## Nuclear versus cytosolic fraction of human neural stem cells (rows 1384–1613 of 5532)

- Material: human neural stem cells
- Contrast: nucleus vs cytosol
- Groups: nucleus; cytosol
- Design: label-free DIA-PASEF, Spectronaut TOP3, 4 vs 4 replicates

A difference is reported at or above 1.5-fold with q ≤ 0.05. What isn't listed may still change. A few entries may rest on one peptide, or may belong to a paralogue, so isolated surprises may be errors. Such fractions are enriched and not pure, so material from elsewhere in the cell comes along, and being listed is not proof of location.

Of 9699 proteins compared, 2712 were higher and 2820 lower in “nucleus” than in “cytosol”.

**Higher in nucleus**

| Gene | Description | Fold change | Consistent replicates |
| --- | --- | --- | --- |
| TMPO | Lamina-associated polypeptide 2, isoform alpha | 4.7-fold | 4/4 |
| NFYB | Nuclear transcription factor Y subunit beta | 4.7-fold | 4/4 |
| SOX2 | Transcription factor SOX-2 | 4.7-fold | 4/4 |
| NOC3L | Nucleolar complex protein 3 homolog | 4.7-fold | 4/4 |
| ANAPC7 | Anaphase-promoting complex subunit 7 | 4.7-fold | 4/4 |
| DEAF1 | Deformed epidermal autoregulatory factor 1 homolog | 4.7-fold | 4/4 |
| PSPC1 | Paraspeckle component 1 | 4.7-fold | 4/4 |
| VIRMA | Protein virilizer homolog | 4.7-fold | 4/4 |
| NEK2 | Serine/threonine-protein kinase Nek2 | 4.7-fold | 4/4 |
| NUDT21 | Cleavage and polyadenylation specificity factor subunit 5 | 4.7-fold | 4/4 |
| PCDH18 | Protocadherin-18 | 4.6-fold | 4/4 |
| SYF2 | Pre-mRNA-splicing factor SYF2 | 4.6-fold | 4/4 |
| RSL24D1 | Probable ribosome biogenesis protein RLP24 | 4.6-fold | 4/4 |
| NCOA6 | Nuclear receptor coactivator 6 | 4.6-fold | 4/4 |
| BRCA2 | Breast cancer type 2 susceptibility protein | 4.6-fold | 4/4 |
| KIDINS220 | Kinase D-interacting substrate of 220 kDa | 4.6-fold | 4/4 |
| SFSWAP | Splicing factor, suppressor of white-apricot homolog | 4.6-fold | 4/4 |
| PTBP3 | Polypyrimidine tract-binding protein 3 | 4.6-fold | 4/4 |
| XAB2 | Pre-mRNA-splicing factor SYF1 | 4.6-fold | 4/4 |
| NSD2 | Histone-lysine N-methyltransferase NSD2 | 4.5-fold | 4/4 |
| ZNF134 | Zinc finger protein 134 | 4.5-fold | 4/4 |
| ZBTB12 | Zinc finger and BTB domain-containing protein 12 | 4.5-fold | 4/4 |
| TAF11 | Transcription initiation factor TFIID subunit 11 | 4.5-fold | 4/4 |
| RPS19BP1 | Active regulator of SIRT1 | 4.5-fold | 4/4 |
| SLU7 | Pre-mRNA-splicing factor SLU7 | 4.5-fold | 4/4 |
| PHC2 | Polyhomeotic-like protein 2 | 4.5-fold | 4/4 |
| CYP20A1 | Cytochrome P450 20A1 | 4.5-fold | 4/4 |
| ARL6IP6 | ADP-ribosylation factor-like protein 6-interacting protein 6 | 4.5-fold | 4/4 |
| HNRNPR | Heterogeneous nuclear ribonucleoprotein R | 4.5-fold | 4/4 |
| HMGB3 | High mobility group protein B3 | 4.5-fold | 4/4 |
| TDP1 | Tyrosyl-DNA phosphodiesterase 1 | 4.5-fold | 4/4 |
| LRIF1 | Ligand-dependent nuclear receptor-interacting factor 1 | 4.5-fold | 4/4 |
| MERTK | Tyrosine-protein kinase Mer | 4.5-fold | 4/4 |
| PPHLN1 | Periphilin-1 | 4.5-fold | 4/4 |
| ERH | Enhancer of rudimentary homolog | 4.5-fold | 4/4 |
| ENGASE | Cytosolic endo-beta-N-acetylglucosaminidase | 4.5-fold | 4/4 |
| KDM1A | Lysine-specific histone demethylase 1A | 4.5-fold | 4/4 |
| NBN | Nibrin | 4.5-fold | 4/4 |
| CPSF6 | Cleavage and polyadenylation specificity factor subunit 6 | 4.5-fold | 4/4 |
| H1-2 | Histone H1.2 | 4.5-fold | 4/4 |
| TICRR | Treslin | 4.5-fold | 4/4 |
| MSANTD4 | Myb/SANT-like DNA-binding domain-containing protein 4 | 4.4-fold | 4/4 |
| ORC4 | Origin recognition complex subunit 4 | 4.4-fold | 4/4 |
| ISY1 | Pre-mRNA-splicing factor ISY1 homolog | 4.4-fold | 4/4 |
| ZNF281 | Zinc finger protein 281 | 4.4-fold | 4/4 |
| SRSF8 | Serine/arginine-rich splicing factor 8 | 4.4-fold | 4/4 |
| MPHOSPH10 | U3 small nucleolar ribonucleoprotein protein MPP10 | 4.4-fold | 4/4 |
| NPR2 | Atrial natriuretic peptide receptor 2 | 4.4-fold | 3/3 |
| RBM25 | RNA-binding protein 25 | 4.4-fold | 4/4 |
| EZH2 | Histone-lysine N-methyltransferase EZH2 | 4.4-fold | 4/4 |
| TLR3 | Toll-like receptor 3 | 4.4-fold | 4/4 |
| WIZ | Protein Wiz | 4.4-fold | 4/4 |
| ZNF282 | Zinc finger protein 282 | 4.4-fold | 4/4 |
| CENPB | Major centromere autoantigen B | 4.4-fold | 4/4 |
| CENPX | Centromere protein X | 4.4-fold | 4/4 |
| RARA | Retinoic acid receptor alpha | 4.4-fold | 4/4 |
| POLB | DNA polymerase beta | 4.4-fold | 4/4 |
| ING3 | Inhibitor of growth protein 3 | 4.4-fold | 4/4 |
| INTS5 | Integrator complex subunit 5 | 4.4-fold | 4/4 |
| SP2 | Transcription factor Sp2 | 4.4-fold | 4/4 |
| HP1BP3 | Heterochromatin protein 1-binding protein 3 | 4.4-fold | 4/4 |
| POF1B | Protein POF1B | 4.4-fold | 4/4 |
| CENPI | Centromere protein I | 4.4-fold | 4/4 |
| STRADB | STE20-related kinase adapter protein beta | 4.3-fold | 4/4 |
| E2F1 | Transcription factor E2F1 | 4.3-fold | 4/4 |
| NOL9 | Polynucleotide 5'-hydroxyl-kinase NOL9 | 4.3-fold | 4/4 |
| CDC26 | Anaphase-promoting complex subunit CDC26 | 4.3-fold | 4/4 |
| PHF3 | PHD finger protein 3 | 4.3-fold | 4/4 |
| SNW1 | SNW domain-containing protein 1 | 4.3-fold | 4/4 |
| ABL2 | Tyrosine-protein kinase ABL2 | 4.3-fold | 4/4 |
| HLTF | Helicase-like transcription factor | 4.3-fold | 4/4 |
| PPP1R9A | Neurabin-1 | 4.3-fold | 4/4 |
| EFHD2 | EF-hand domain-containing protein D2 | 4.3-fold | 4/4 |
| SIPA1L3 | Signal-induced proliferation-associated 1-like protein 3 | 4.3-fold | 4/4 |
| DAZAP1 | DAZ-associated protein 1 | 4.3-fold | 4/4 |
| HMGB2 | High mobility group protein B2 | 4.3-fold | 4/4 |
| EPHB6 | Ephrin type-B receptor 6 | 4.3-fold | 4/4 |
| MATR3 | Matrin-3 | 4.3-fold | 4/4 |
| RFXAP | Regulatory factor X-associated protein | 4.3-fold | 4/4 |
| E4F1 | Transcription factor E4F1 | 4.3-fold | 4/4 |
| USP36 | Ubiquitin carboxyl-terminal hydrolase 36 | 4.3-fold | 4/4 |
| SERF2 | Small EDRK-rich factor 2 | 4.3-fold | 4/4 |
| CCDC71L | Coiled-coil domain-containing protein 71L | 4.3-fold | 4/4 |
| CCNL2 | Cyclin-L2 | 4.3-fold | 4/4 |
| PRP4K | Serine/threonine-protein kinase PRP4 homolog | 4.3-fold | 4/4 |
| TRIM24 | Transcription intermediary factor 1-alpha | 4.3-fold | 4/4 |
| INTS10 | Integrator complex subunit 10 | 4.3-fold | 4/4 |
| ZNF131 | Zinc finger protein 131 | 4.3-fold | 4/4 |
| SCAF1 | Splicing factor, arginine/serine-rich 19 | 4.2-fold | 4/4 |
| TBL3 | Transducin beta-like protein 3 | 4.2-fold | 4/4 |
| SRY | Sex-determining region Y protein | 4.2-fold | 4/4 |
| ZNF518B | Zinc finger protein 518B | 4.2-fold | 4/4 |
| SIN3B | Paired amphipathic helix protein Sin3b | 4.2-fold | 4/4 |
| ZSCAN21 | Zinc finger and SCAN domain-containing protein 21 | 4.2-fold | 4/4 |
| TCF20 | Transcription factor 20 | 4.2-fold | 4/4 |
| SNRPD3 | Small nuclear ribonucleoprotein Sm D3 | 4.2-fold | 4/4 |
| RPL7L1 | Ribosomal protein uL30-like | 4.2-fold | 4/4 |
| TMEM214 | Transmembrane protein 214 | 4.2-fold | 4/4 |
| EZH1 | Histone-lysine N-methyltransferase EZH1 | 4.2-fold | 3/3 |
| ZNF618 | Zinc finger protein 618 | 4.2-fold | 4/4 |
| KRR1 | KRR1 small subunit processome component homolog | 4.2-fold | 4/4 |
| SLTM | SAFB-like transcription modulator | 4.2-fold | 4/4 |
| ALYREF | THO complex subunit 4 | 4.2-fold | 4/4 |
| LIN54 | Protein lin-54 homolog | 4.2-fold | 4/4 |
| FAM13A | Protein FAM13A | 4.2-fold | 2/2 |
| CCDC9 | Coiled-coil domain-containing protein 9 | 4.2-fold | 4/4 |
| RBM45 | RNA-binding protein 45 | 4.2-fold | 4/4 |
| HIRIP3 | HIRA-interacting protein 3 | 4.2-fold | 4/4 |
| FUS | RNA-binding protein FUS | 4.2-fold | 4/4 |
| SUPT6H | Transcription elongation factor SPT6 | 4.2-fold | 4/4 |
| CDCA7 | Cell division cycle-associated protein 7 | 4.2-fold | 4/4 |
| ZBTB3 | Zinc finger and BTB domain-containing protein 3 | 4.2-fold | 4/4 |
| CDK11B | Cyclin-dependent kinase 11B | 4.2-fold | 4/4 |
| UTP18 | U3 small nucleolar RNA-associated protein 18 homolog | 4.2-fold | 4/4 |
| NFYA | Nuclear transcription factor Y subunit alpha | 4.1-fold | 4/4 |

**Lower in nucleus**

| Symbol | Protein | Fold change | Consistent replicates |
| --- | --- | --- | --- |
| GAPDH | Glyceraldehyde-3-phosphate dehydrogenase | 3.6-fold | 4/4 |
| LIMD1 | LIM domain-containing protein 1 | 3.6-fold | 4/4 |
| HSD17B10 | 3-hydroxyacyl-CoA dehydrogenase type-2 | 3.6-fold | 4/4 |
| ETHE1 | Persulfide dioxygenase ETHE1, mitochondrial | 3.6-fold | 4/4 |
| DPYSL3 | Dihydropyrimidinase-related protein 3 | 3.6-fold | 4/4 |
| PFDN5 | Prefoldin subunit 5 | 3.6-fold | 4/4 |
| PARK7 | Parkinson disease protein 7 | 3.6-fold | 4/4 |
| CRABP1 | Cellular retinoic acid-binding protein 1 | 3.6-fold | 4/4 |
| PPP4R3B | Serine/threonine-protein phosphatase 4 regulatory subunit 3B | 3.6-fold | 4/4 |
| NARS2 | Asparaginyl-tRNA synthetase | 3.6-fold | 4/4 |
| PDXK | Pyridoxal kinase | 3.6-fold | 4/4 |
| MON1A | Vacuolar fusion protein MON1 homolog A | 3.6-fold | 4/4 |
| PSMD9 | 26S proteasome non-ATPase regulatory subunit 9 | 3.6-fold | 4/4 |
| FPGS | Folylpolyglutamate synthase, mitochondrial | 3.6-fold | 4/4 |
| TLE1 | Transducin-like enhancer protein 1 | 3.6-fold | 4/4 |
| UBQLN2 | Ubiquilin-2 | 3.6-fold | 4/4 |
| ISOC2 | Isochorismatase domain-containing protein 2 | 3.6-fold | 4/4 |
| CIAPIN1 | Anamorsin | 3.6-fold | 4/4 |
| TYSND1 | Peroxisomal leader peptide-processing protease | 3.6-fold | 2/2 |
| ANKS1A | Ankyrin repeat and SAM domain-containing protein 1A | 3.5-fold | 4/4 |
| ABAT | 4-aminobutyrate aminotransferase, mitochondrial | 3.5-fold | 4/4 |
| CASP2 | Caspase-2 | 3.5-fold | 4/4 |
| TIPRL | TIP41-like protein | 3.5-fold | 4/4 |
| KYAT1 | Kynurenine--oxoglutarate transaminase 1 | 3.5-fold | 4/4 |
| NT5C3B | 7-methylguanosine phosphate-specific 5'-nucleotidase | 3.5-fold | 3/3 |
| MLST8 | Target of rapamycin complex subunit LST8 | 3.5-fold | 4/4 |
| PPP5C | Serine/threonine-protein phosphatase 5 | 3.5-fold | 4/4 |
| ALDH16A1 | Aldehyde dehydrogenase family 16 member A1 | 3.5-fold | 4/4 |
| PITPNA | Phosphatidylinositol transfer protein alpha isoform | 3.5-fold | 4/4 |
| ABRACL | Costars family protein ABRACL | 3.5-fold | 4/4 |
| GALK2 | N-acetylgalactosamine kinase | 3.5-fold | 4/4 |
| RILPL1 | RILP-like protein 1 | 3.5-fold | 4/4 |
| ACAA2 | 3-ketoacyl-CoA thiolase, mitochondrial | 3.5-fold | 4/4 |
| DYNC1LI1 | Cytoplasmic dynein 1 light intermediate chain 1 | 3.5-fold | 4/4 |
| ATG12 | Ubiquitin-like protein ATG12 | 3.5-fold | 4/4 |
| SH3GLB2 | Endophilin-B2 | 3.5-fold | 4/4 |
| THUMPD3 | tRNA (guanine(6)-N(2))-methyltransferase THUMP3 | 3.5-fold | 4/4 |
| DDAH1 | N(G),N(G)-dimethylarginine dimethylaminohydrolase 1 | 3.5-fold | 4/4 |
| TP53I3 | Quinone oxidoreductase PIG3 | 3.5-fold | 4/4 |
| MAT2A | S-adenosylmethionine synthase isoform type-2 | 3.5-fold | 4/4 |
| IDH3G | Isocitrate dehydrogenase [NAD] subunit gamma, mitochondrial | 3.5-fold | 4/4 |
| NQO2 | Ribosyldihydronicotinamide dehydrogenase [quinone] | 3.5-fold | 4/4 |
| CCDC186 | Coiled-coil domain-containing protein 186 | 3.5-fold | 2/2 |
| TUBB4B | Tubulin beta-4B chain | 3.5-fold | 4/4 |
| BLVRA | Biliverdin reductase A | 3.5-fold | 4/4 |
| GFM2 | Ribosome-releasing factor 2, mitochondrial | 3.5-fold | 4/4 |
| NAPRT | Nicotinate phosphoribosyltransferase | 3.5-fold | 4/4 |
| AMPD2 | AMP deaminase 2 | 3.5-fold | 4/4 |
| AAMP | Angio-associated migratory cell protein | 3.5-fold | 4/4 |
| ACSF2 | Medium-chain acyl-CoA ligase ACSF2, mitochondrial | 3.5-fold | 4/4 |
| VARS1 | Valine--tRNA ligase | 3.5-fold | 4/4 |
| UBL7 | Ubiquitin-like protein 7 | 3.5-fold | 4/4 |
| BCL9L | B-cell CLL/lymphoma 9-like protein | 3.5-fold | 3/3 |
| PAK1 | Serine/threonine-protein kinase PAK 1 | 3.5-fold | 4/4 |
| ACAD10 | Acyl-CoA dehydrogenase family member 10 | 3.5-fold | 4/4 |
| ESD | S-formylglutathione hydrolase | 3.5-fold | 4/4 |
| ACADSB | Short/branched chain specific acyl-CoA dehydrogenase, mitochondrial | 3.5-fold | 4/4 |
| CTSC | Dipeptidyl peptidase 1 | 3.5-fold | 4/4 |
| CRELD2 | Protein disulfide isomerase CRELD2 | 3.5-fold | 4/4 |
| SPOP | Speckle-type POZ protein | 3.5-fold | 4/4 |
| SMS | Spermine synthase | 3.5-fold | 4/4 |
| YARS1 | Tyrosine--tRNA ligase, cytoplasmic | 3.5-fold | 4/4 |
| HDHD2 | Haloacid dehalogenase-like hydrolase domain-containing protein 2 | 3.5-fold | 4/4 |
| PPT1 | Palmitoyl-protein thioesterase 1 | 3.5-fold | 4/4 |
| GNPNAT1 | Glucosamine 6-phosphate N-acetyltransferase | 3.5-fold | 4/4 |
| SELENOO | Protein adenylyltransferase SelO, mitochondrial | 3.5-fold | 4/4 |
| UBAC1 | Ubiquitin-associated domain-containing protein 1 | 3.5-fold | 4/4 |
| PPP4C | Serine/threonine-protein phosphatase 4 catalytic subunit | 3.5-fold | 4/4 |
| TPP2 | Tripeptidyl-peptidase 2 | 3.5-fold | 4/4 |
| HOOK1 | Protein Hook homolog 1 | 3.5-fold | 4/4 |
| UBE2V2 | Ubiquitin-conjugating enzyme E2 variant 2 | 3.5-fold | 4/4 |
| MAGI2 | Membrane-associated guanylate kinase, WW and PDZ domain-containing protein 2 | 3.5-fold | 2/2 |
| NUDT2 | Bis(5'-nucleosyl)-tetraphosphatase [asymmetrical] | 3.5-fold | 4/4 |
| NAGA | Alpha-N-acetylgalactosaminidase | 3.5-fold | 4/4 |
| CTDP1 | RNA polymerase II subunit A C-terminal domain phosphatase | 3.5-fold | 4/4 |
| GET3 | ATPase GET3 | 3.5-fold | 4/4 |
| MCCC1 | Methylcrotonoyl-CoA carboxylase subunit alpha, mitochondrial | 3.5-fold | 4/4 |
| GALNS | N-acetylgalactosamine-6-sulfatase | 3.5-fold | 4/4 |
| RNH1 | Ribonuclease inhibitor | 3.5-fold | 4/4 |
| HOOK3 | Protein Hook homolog 3 | 3.5-fold | 4/4 |
| FBXO44 | F-box only protein 44 | 3.5-fold | 2/2 |
| DERA | Deoxyribose-phosphate aldolase | 3.5-fold | 4/4 |
| PPM1A | Protein phosphatase 1A | 3.4-fold | 4/4 |
| ANKFY1 | Rabankyrin-5 | 3.4-fold | 4/4 |
| FKBP10 | Peptidyl-prolyl cis-trans isomerase FKBP10 | 3.4-fold | 4/4 |
| HECTD3 | E3 ubiquitin-protein ligase HECTD3 | 3.4-fold | 4/4 |
| UBR5 | E3 ubiquitin-protein ligase UBR5 | 3.4-fold | 4/4 |
| PSMC6 | 26S proteasome regulatory subunit 10B | 3.4-fold | 4/4 |
| FTO | Alpha-ketoglutarate-dependent dioxygenase FTO | 3.4-fold | 4/4 |
| NME2 | Nucleoside diphosphate kinase B | 3.4-fold | 4/4 |
| RABGGTB | Geranylgeranyl transferase type-2 subunit beta | 3.4-fold | 4/4 |
| NUAK1 | NUAK family SNF1-like kinase 1 | 3.4-fold | 4/4 |
| TSC1 | Hamartin | 3.4-fold | 4/4 |
| PPM1G | Protein phosphatase 1G | 3.4-fold | 4/4 |
| GINS2 | DNA replication complex GINS protein PSF2 | 3.4-fold | 4/4 |
| PIK3C3 | Phosphatidylinositol 3-kinase catalytic subunit type 3 | 3.4-fold | 4/4 |
| PPCS | Phosphopantothenate--cysteine ligase | 3.4-fold | 4/4 |
| GYG2 | Glycogenin-2 | 3.4-fold | 4/4 |
| PFDN6 | Prefoldin subunit 6 | 3.4-fold | 4/4 |
| TPMT | Thiopurine S-methyltransferase | 3.4-fold | 4/4 |
| CZIB | CXXC motif containing zinc binding protein | 3.4-fold | 4/4 |
| ATG5 | Autophagy protein 5 | 3.4-fold | 4/4 |
| TBC1D17 | TBC1 domain family member 17 | 3.4-fold | 4/4 |
| CTPS1 | CTP synthase 1 | 3.4-fold | 4/4 |
| CBL | E3 ubiquitin-protein ligase CBL | 3.4-fold | 4/4 |
| GGA1 | ADP-ribosylation factor-binding protein GGA1 | 3.4-fold | 4/4 |
| LGALSL | Galectin-related protein | 3.4-fold | 4/4 |
| INPP5B | Type II inositol 1,4,5-trisphosphate 5-phosphatase | 3.4-fold | 4/4 |
| DUS2 | tRNA-dihydrouridine(20) synthase [NAD(P)+]-like | 3.4-fold | 4/4 |
| CLPP | ATP-dependent Clp protease proteolytic subunit, mitochondrial | 3.4-fold | 4/4 |
| LYPLA1 | Acyl-protein thioesterase 1 | 3.4-fold | 4/4 |
| CCDC22 | Coiled-coil domain-containing protein 22 | 3.4-fold | 4/4 |
| ARHGEF10 | Rho guanine nucleotide exchange factor 10 | 3.4-fold | 4/4 |
| PPM1B | Protein phosphatase 1B | 3.4-fold | 4/4 |
| AK3 | GTP:AMP phosphotransferase AK3, mitochondrial | 3.4-fold | 4/4 |